PSMA7 (Proteasome subunit alpha type) in Sus scrofa [A0A287AT18]

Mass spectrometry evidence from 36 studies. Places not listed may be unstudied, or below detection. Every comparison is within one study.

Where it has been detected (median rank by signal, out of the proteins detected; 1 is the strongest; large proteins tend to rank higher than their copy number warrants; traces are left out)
• pituitary gland — rank 200 of 6400 (1 study)
• fermented sausage (Sus scrofa with Lactococcus lactis) — rank 110 of 1900 (1 study)
• endometrium — rank 420 of 5100 (1 study)
• lung — rank 310 of 2800 (2 studies, 160 to 470)
• longissimus dorsi muscle — rank 460 of 5100 (1 study)
• lung — rank 440 of 4200 (2 studies, 400 to 470)
• IPEC-J2 cells — rank 310 of 2000 (1 study)
• left ventricle — rank 550 of 5000 (1 study)
• IPEC-J2 cells (Sus scrofa with Salmonella enterica) — rank 360 of 2100 (1 study)
• jejunum — rank 290 of 1300 (1 study)
• airway leukocytes — rank 410 of 2400 (1 study)
• lung lower lobe — rank 480 of 3200 (1 study)
• cerebral cortex — rank 580 of 4600 (1 study)
• lung upper lobe — rank 470 of 2900 (1 study)
• jejunum (Sus scrofa domesticus with Porcine epidemic diarrhea virus) — rank 310 of 1300 (1 study)
• left atrium — rank 670 of 5200 (1 study)
• caudate nucleus — rank 660 of 5100 (1 study)
• liver — rank 580 of 3700 (2 studies, 510 to 640)
• pancreatic ductal organoids — rank 880 of 8300 (1 study)
• right ventricle — rank 700 of 5000 (1 study)
• right atrium — rank 730 of 5200 (1 study)
• artery — rank 500 of 2100 (1 study)
• jejunum — rank 640 of 3500 (1 study)
• breast — rank 600 of 2200 (1 study)
• pancreas — rank 1100 of 6500 (2 studies, 600 to 1600)
• kidney — rank 800 of 3300 (1 study)
• skeletal muscle — rank 620 of 1900 (2 studies, 490 to 750)
• heart left ventricle — rank 710 of 2400 (2 studies, 680 to 750)
• duodenum — rank 860 of 3500 (1 study)
• stomach fundus — rank 740 of 2400 (1 study)
• ileum — rank 920 of 3300 (1 study)
• anterior pituitary cells — rank 1300 of 6400 (1 study)
• sperm — rank 700 of 1800 (1 study)
• granulosa cells — rank 1000 of 3700 (2 studies, 770 to 1300)
• heart — rank 860 of 2400 (1 study)
• distal colon — rank 1000 of 3200 (1 study)
• stomach pylorus — rank 1000 of 3000 (1 study)
• peripheral blood mononuclear cells — rank 1000 of 2800 (1 study)
• proximal colon — rank 1100 of 3500 (1 study)
• oocytes — rank 960 of 1700 (1 study)
• heart — rank 880 of 1400 (1 study)
• sperm — rank 980 of 1700 (1 study)
• cecum — rank 1500 of 3500 (1 study)

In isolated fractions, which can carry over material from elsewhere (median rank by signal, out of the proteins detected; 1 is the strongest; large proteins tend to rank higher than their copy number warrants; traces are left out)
• kidney, cytosol — rank 130 of 1600 (1 study)
• liver, microsomes — rank 180 of 1800 (1 study)
• liver, microsomes — rank 180 of 1600 (1 study)
• liver, cytosol — rank 190 of 1300 (1 study)
• blood plasma, depleted of abundant proteins — rank 230 of 1100 (1 study)
• artery, decellularized extracellular matrix — rank 690 of 2400 (1 study)

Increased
• longissimus dorsi muscle of large-body Lijiang pigs | 6 months vs 0 months old, large-body Lijiang pigs | 2x (n=3)
• longissimus dorsi muscle of small-body Lijiang pigs | 6 months vs 0 months old, small-body Lijiang pigs | 2x (n=3)